# CELE_T01D3.6, IgGFc-binding protein-like, Caenorhabditis elegans [G5EDT4]

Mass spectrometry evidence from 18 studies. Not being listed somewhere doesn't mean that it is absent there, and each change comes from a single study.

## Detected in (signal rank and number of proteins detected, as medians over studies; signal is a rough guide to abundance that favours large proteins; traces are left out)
- intestine [#1000 of 2100 (1 study)]
- whole body [#1800 of 5100 (3 studies, 910 to 2900)]
- young adult [#2100 of 5200 (2 studies, 1000 to 3100)]
- whole organism [#2500 of 4100 (6 studies, 440 to 3500)]
- whole animal [#2900 of 5000 (3 studies, 2000 to 4000)]

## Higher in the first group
- UV-B (60 mJ/cm2, 6 h) vs mock treatment [whole L1 larvae of Caenorhabditis elegans (wild type N2)]: 3.5-fold (n=5)
- UV-B (60 mJ/cm2, 6 h) vs mock treatment [whole L1 larvae of Caenorhabditis elegans lin-52(n771) mutants]: 2.9-fold (n=5)
- day 6 vs day 0, wild type [insoluble protein aggregates from Caenorhabditis elegans]: 2.1-fold (n=3)
- adult day 12 vs adult day 2, both control RNAi [whole adult Caenorhabditis elegans worms fed E. coli HT115]: 1.7-fold (n=5)
- vhl-1(ok161) mutant vs wild type [young adult Caenorhabditis elegans worms]: 2.9-fold (n=3)
- 200 µg/mL silica nanoparticles vs water mock control [whole 4-day-old adult Caenorhabditis elegans EG1285 unc-47p::GFP GABAergic reporter worms]: 2-fold (n=6)

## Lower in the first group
- day 15 vs day 1 of adulthood, wild type [whole adult C. elegans worms]: 1.6-fold (n=4)
- rpn-6 RNAi vs empty vector RNAi [whole day 5 adult Caenorhabditis elegans worms]: quantified only in Vector RNAi (n=3)

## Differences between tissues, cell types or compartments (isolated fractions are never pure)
- gonad vs intestine, single-worm tissue [Caenorhabditis elegans]: quantified only in intestine, 1 worm (n=6)
- gonad vs intestine, tissue pooled from five worms [Caenorhabditis elegans]: quantified only in intestine, 5 worms (n=4)
- gonad vs intestine [Caenorhabditis elegans]: quantified only in intestine (n=3)